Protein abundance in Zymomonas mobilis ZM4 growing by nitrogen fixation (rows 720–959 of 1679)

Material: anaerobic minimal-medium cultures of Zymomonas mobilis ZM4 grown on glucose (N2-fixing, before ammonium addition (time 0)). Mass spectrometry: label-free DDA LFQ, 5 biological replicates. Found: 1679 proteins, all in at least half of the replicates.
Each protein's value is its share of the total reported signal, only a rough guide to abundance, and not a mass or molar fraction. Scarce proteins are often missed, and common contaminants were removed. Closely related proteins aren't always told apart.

rank,gene or accession,description,amount (%)
720,ZMO0763,Tetratricopeptide domain protein,0.016
721,ZMO0605,Flagellar hook-associated protein 1,0.016
722,ZMO1415,Scaffold protein Nfu/NifU,0.016
723,ZMO1908,SmpA/OmlA domain protein,0.016
724,ZMO1956,DNA repair protein RecN,0.016
725,ZMO0781,"Transcriptional regulator, LysR family",0.016
726,ZMO1334,YceI family protein,0.016
727,ZMO1173,Translocation and assembly module TamB C-terminal domain-containing protein,0.016
728,ZMO0889,Aldose 1-epimerase,0.016
729,ZMO0278,3'-5' exonuclease,0.015
730,ZMO0961,Cytochrome c class I,0.015
731,ZMO1599,Hopanoid biosynthesis associated RND transporter like protein HpnN,0.015
732,ZMO1832,Iron-sulfur cluster assembly accessory protein,0.015
733,ZMO0989,Heat shock protein Hsp20,0.015
734,ZMO1671,Uncharacterized protein,0.015
735,ZMO0921,Uncharacterized protein,0.015
736,ZMO1589,TIR protein,0.015
737,ubiE,Ubiquinone/menaquinone biosynthesis C-methyltransferase UbiE,0.015
738,ZMO0886,DUF192 domain-containing protein,0.015
739,uppS,Isoprenyl transferase,0.015
740,ZMO1400,N-acetyltransferase domain-containing protein,0.015
741,ZMO1093,"Hydrolase, TatD family",0.015
742,ZMO0255,"Type I secretion membrane fusion protein, HlyD family",0.015
743,trmFO,Methylenetetrahydrofolate--tRNA-(uracil-5-)-methyltransferase TrmFO,0.015
744,cysH,Phosphoadenosine 5'-phosphosulfate reductase,0.015
745,ZMO0803,Sporulation domain protein,0.015
746,ZMO1730,serine O-acetyltransferase,0.015
747,ZMO0354,,0.015
748,ZMO1264,Mandelate racemase/muconate lactonizing protein,0.015
749,ZMO1434,LPS-assembly lipoprotein,0.015
750,ZMO1190,,0.015
751,ZMO1067,Fe-S metabolism associated SufE,0.015
752,ZMO1745,Methionine synthase,0.015
753,ZMO0784,,0.015
754,ZMO0925,Cold-shock DNA-binding domain protein,0.015
755,ZMO0555,YlxR domain-containing protein,0.015
756,ZMO1404,"RNA polymerase, sigma-24 subunit, ECF subfamily",0.015
757,ZMO2031,,0.015
758,ZMO0111,ABC transporter related protein,0.014
759,ZMO0003,,0.014
760,ZMO1055,Diguanylate cyclase/phosphodiesterase,0.014
761,rsmH,Ribosomal RNA small subunit methyltransferase H,0.014
762,ZMO0061,Histidine acid phosphatase,0.014
763,hpnE,Hydroxysqualene dehydroxylase,0.014
764,ZMO0254,Type I secretion system ATPase,0.014
765,ZMO0443,Ribonucleoside-diphosphate reductase subunit beta,0.014
766,ZMO0861,,0.014
767,ZMO1978,ParB-like partition protein,0.014
768,ZMO1327,"Phosphocarrier, HPr family",0.014
769,flgH,Flagellar L-ring protein,0.014
770,ZMO0574,DNA 3'-5' helicase,0.014
771,ZMO0017,Fmu (Sun) domain protein,0.014
772,ZMO1602,Acyl-CoA:diacylglycerol acyltransferase,0.014
773,ZMO1612,Toluene tolerance family protein,0.014
774,ZMO1901,Inner membrane protein,0.014
775,ZMOp328,,0.014
776,ZMO1341,Metalloprotease,0.014
777,ZMO0253,"Type I secretion outer membrane protein, TolC family",0.014
778,ZMO0863,,0.014
779,ZMOp123,,0.014
780,ZMO1331,MscS Mechanosensitive ion channel,0.014
781,trpF,N-(5'-phosphoribosyl)anthranilate isomerase,0.014
782,murD,UDP-N-acetylmuramoylalanine--D-glutamate ligase,0.014
783,obg,GTPase Obg,0.014
784,ZMO1086,Glucanase,0.014
785,ZMO0275,ABC transporter related protein,0.014
786,ZMOp223,,0.014
787,ZMO1749,VacJ family lipoprotein,0.013
788,ZMO0664,Dicarboxylate transport domain-containing protein,0.013
789,ZMO1611,DUF3618 domain-containing protein,0.013
790,ZMO0191,DSBA oxidoreductase,0.013
791,ZMO1914,Integrase family protein,0.013
792,ZMO0644,Flagellar motor switch protein FliN,0.013
793,ZMOp121,,0.013
794,ZMO0103,Beta-lactamase,0.013
795,ZMOp418,,0.013
796,ZMO1701,Outer membrane lipoprotein carrier protein LolA,0.013
797,ZMO1174,Surface antigen (D15),0.013
798,ZMO1698,,0.013
799,ZMO0628,Glycosyl transferase family 2,0.013
800,ZMO0564,Polyprenyl synthetase,0.013
801,ZMO1527,Acriflavin resistance protein,0.013
802,ZMO1328,tRNA/rRNA methyltransferase (SpoU),0.013
803,ZMO1581,Antibiotic biosynthesis monooxygenase,0.013
804,ZMO1070,,0.013
805,ZMO0598,Integrase family protein,0.013
806,ZMO1811,,0.013
807,ZMO1392,DUF2141 domain-containing protein,0.013
808,ZMO1158,Aspartate racemase,0.013
809,ruvB,Holliday junction branch migration complex subunit RuvB,0.013
810,ZMO1181,N-formylglutamate amidohydrolase,0.013
811,ZMO1284,Gluconate 2-dehydrogenase (Acceptor),0.013
812,ZMO1610,Uncharacterized protein,0.013
813,ZMO1268,DNA-binding MarR family transcriptional regulator,0.013
814,ZMO1592,Alanine racemase,0.013
815,ZMO1229,,0.013
816,ZMO1892,Lipoprotein,0.012
817,ZMO0682,"CRISPR-associated protein, Csy1 family",0.012
818,ZMO1315,Uncharacterized protein,0.012
819,ZMO1542,Single-stranded DNA-binding protein,0.012
820,ZMO1702,DNA translocase FtsK,0.012
821,ZMO1966,DUF4062 domain-containing protein,0.012
822,ZMO0472,RpsU-divergently transcribed protein,0.012
823,ZMO0383,Uncharacterized protein,0.012
824,ZMO1673,Aldo/keto reductase,0.012
825,mnmG,tRNA uridine 5-carboxymethylaminomethyl modification enzyme MnmG,0.012
826,ZMO0619,Flagella basal body P-ring formation protein FlgA,0.012
827,ZMO1406,Alpha/beta hydrolase fold protein,0.012
828,thyA,Thymidylate synthase,0.012
829,ZMO0227,,0.012
830,lipA,Lipoyl synthase,0.012
831,ZMO0902,TonB-dependent receptor,0.012
832,ZMO1364,Coproporphyrinogen-III oxidase,0.012
833,ZMO1351,Carboxymethylenebutenolidase,0.012
834,ZMO1561,Short-chain dehydrogenase/reductase SDR,0.012
835,ZMO1520,DUF2093 domain-containing protein,0.012
836,ZMO1957,Glycosyl transferase group 1,0.012
837,ZMO1099,Double-strand break repair protein AddB,0.012
838,ZMO0411,,0.012
839,clpS,ATP-dependent Clp protease adapter protein ClpS,0.012
840,smpB,SsrA-binding protein,0.012
841,ZMO0537,,0.011
842,ZMO0322,Riboflavin biosynthesis protein,0.011
843,ZMO0836,,0.011
844,tatA,Sec-independent protein translocase protein TatA,0.011
845,fmt,Methionyl-tRNA formyltransferase,0.011
846,ZMO1669,,0.011
847,ZMO1319,Tetratricopeptide repeat protein,0.011
848,ZMO1054,,0.011
849,ZMO0164,Cell division and transport-associated protein TolA,0.011
850,ZMO1271,uroporphyrinogen-III C-methyltransferase,0.011
851,ZMO0174,SnoaL,0.011
852,bioB,Biotin synthase,0.011
853,ZMO1712,Peptidyl-prolyl cis-trans isomerase,0.011
854,ZMO1909,DUF177 domain-containing protein,0.011
855,ZMO1215,Anti-sigma factor NepR domain-containing protein,0.011
856,ZMO0752,Histidine phosphotransferase ChpT C-terminal domain-containing protein,0.011
857,dgtP,Deoxyguanosinetriphosphate triphosphohydrolase-like protein,0.011
858,ZMO1548,Squalene-hopene cyclase,0.011
859,ZMO1772,"NAD(P)H quinone oxidoreductase, PIG3 family",0.011
860,ZMO0021,4Fe-4S ferredoxin-type domain-containing protein,0.011
861,trpC,Indole-3-glycerol phosphate synthase,0.011
862,def,Peptide deformylase,0.011
863,rsmG,Ribosomal RNA small subunit methyltransferase G,0.011
864,ZMO0589,,0.011
865,cysG,Siroheme synthase,0.011
866,queC,7-cyano-7-deazaguanine synthase,0.011
867,flgI,Flagellar P-ring protein,0.011
868,ruvC,Crossover junction endodeoxyribonuclease RuvC,0.011
869,ZMO0926,Mammalian cell entry related domain protein,0.011
870,ZMO1797,,0.011
871,ZMO0575,Methyltransferase,0.01
872,ZMO0767,Uncharacterized protein,0.01
873,ZMO0652,Flagellar secretion chaperone FliS,0.01
874,ZMO1221,Uncharacterized protein,0.01
875,ZMO0156,Uncharacterized protein,0.01
876,ZMO0282,"Efflux transporter, RND family, MFP subunit",0.01
877,ZMO1636,Import inner membrane translocase subunit Tim44,0.01
878,ZMO0205,NAD-dependent epimerase/dehydratase,0.01
879,ZMO1022,Cysteine desulfurase,0.01
880,ZMO0068,Sel1 domain protein repeat-containing protein,0.01
881,plsX,Phosphate acyltransferase,0.01
882,ZMO0786,Membrane bound FAD containing D-sorbitol dehydrogenase,0.01
883,ZMO0482,"Fructose-1,6-bisphosphatase",0.01
884,xseB,Exodeoxyribonuclease 7 small subunit,0.01
885,ZMO0970,Purine nucleoside permease,0.01
886,ZMO1962,histidine kinase,0.01
887,ZMO0626,"RNA polymerase, sigma 28 subunit, FliA/WhiG",0.01
888,ZMO0597,Uncharacterized protein,0.01
889,ZMO1794,TIGR02300 family protein,0.01
890,queA,S-adenosylmethionine:tRNA ribosyltransferase-isomerase,0.01
891,ZMO1318,Thymidylate kinase,0.0099
892,ZMO1975,Ornithine cyclodeaminase/mu-crystallin,0.0099
893,anmK,Anhydro-N-acetylmuramic acid kinase,0.0099
894,ZMO1294,Sugar isomerase (SIS),0.0098
895,ZMO0139,Aminoglycoside phosphotransferase,0.0098
896,ZMO0188,TonB-dependent siderophore receptor,0.0098
897,ZMO0465,,0.0098
898,ZMOp308,,0.0098
899,ZMO1761,,0.0098
900,ZMO1710,Signal peptidase I,0.0098
901,ZMO1373,Uncharacterized protein,0.0098
902,ZMO0297,CNNM transmembrane domain-containing protein,0.0098
903,ZMO1081,CobQ/CobB/MinD/ParA nucleotide binding domain-containing protein,0.0097
904,rimO,Ribosomal protein uS12 methylthiotransferase RimO,0.0097
905,ZMO0604,Flagellin domain protein,0.0097
906,ZMO1746,Methionine synthase,0.0096
907,ZMO0226,Short-chain dehydrogenase/reductase SDR,0.0096
908,ZMO1386,5-bromo-4-chloroindolyl phosphate hydrolysis protein,0.0095
909,ZMO0419,Phospholipid/glycerol acyltransferase,0.0095
910,ZMOp111,,0.0095
911,ZMO1355,ABC transporter related protein,0.0095
912,ZMO1590,ABC transporter related protein,0.0095
913,ZMO1833,Nitrogen-fixing NifU domain protein,0.0095
914,ZMO1896,,0.0094
915,psd,Phosphatidylserine decarboxylase proenzyme,0.0094
916,engB,GTP-binding protein EngB,0.0094
917,ZMO0801,Secretion protein HlyD family protein,0.0094
918,ZMO1504,Stringent starvation protein B,0.0093
919,ZMO1098,DNA 3'-5' helicase,0.0093
920,ZMO0231,Uncharacterized protein,0.0093
921,ZMO0643,Flagellar motor switch protein FliM,0.0092
922,ZMO0215,5-formyltetrahydrofolate cyclo-ligase,0.0092
923,ZMO1967,beta-lactamase,0.0092
924,ZMO1781,MscS Mechanosensitive ion channel,0.0092
925,ZMO1809,,0.0091
926,ZMO1889,SAM-dependent methyltransferase-like protein,0.0091
927,ZMO0038,,0.0091
928,ZMOp339,,0.0091
929,ZMO0846,Sodium/hydrogen exchanger,0.0091
930,ZMO1186,Lytic transglycosylase catalytic,0.0091
931,ZMO1484,UvrD/REP helicase,0.0091
932,ZMO0143,ABC transporter related protein,0.0091
933,ZMOp231,,0.009
934,dapE,Succinyl-diaminopimelate desuccinylase,0.0089
935,ZMO0400,Uncharacterized protein,0.0089
936,ZMO1203,,0.0089
937,ZMO1654,,0.0088
938,rnc,Ribonuclease 3,0.0088
939,ZMO1641,DUF4136 domain-containing protein,0.0088
940,ZMO0081,,0.0087
941,rbfA,Ribosome-binding factor A,0.0087
942,ZMO0573,"Glutaredoxin, GrxB family",0.0087
943,ZMO1506,Uncharacterized protein,0.0086
944,ZMO0160,Thioesterase superfamily protein,0.0086
945,mnmE,tRNA modification GTPase MnmE,0.0086
946,gntP,Gluconate permease,0.0085
947,ZMO0625,Cobyrinic acid ac-diamide synthase,0.0085
948,ZMO0223,Putative auto-transporter adhesin head GIN domain-containing protein,0.0085
949,ZMO1801,Integration host factor subunit beta,0.0085
950,ZMO1197,,0.0084
951,panC,Pantothenate synthetase,0.0084
952,ZMO0915,P-type Cu(+) transporter,0.0084
953,ZMO0621,Negative regulator of flagellin synthesis,0.0084
954,ZMO0963,"Transcriptional regulator, TetR family",0.0084
955,ZMO1890,Mitochondrial processing peptidase-like protein,0.0083
956,ZMO0122,Uncharacterized protein,0.0083
957,ZMO1998,,0.0082
958,ZMO1068,Preprotein translocase subunit SecD,0.0082
959,miaB,tRNA-2-methylthio-N(6)-dimethylallyladenosine synthase,0.0081